## Large ribosomal subunit protein bL21 (rplU) in Bordetella pertussis [Q7VZX4]

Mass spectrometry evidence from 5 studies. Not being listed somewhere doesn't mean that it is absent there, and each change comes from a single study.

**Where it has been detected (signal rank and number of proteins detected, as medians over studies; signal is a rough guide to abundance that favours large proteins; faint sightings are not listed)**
- cultured cells	rank 230 of 1500 (4 studies, 21 to 520)

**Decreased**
- JN1 rplN 5'-UTR mutant vs wild type, in TCA-precipitated culture supernatant of Bordetella pertussis Tohama I grown in Stainer-Scholte medium: 2-fold (n=3)
- 18 h 45 min vs 12 h of batch culture, in Bordetella pertussis Tohama I cells from batch bioreactor cultures in chemically defined Stainer-Scholte-derived medium: 1.6-fold (n=3)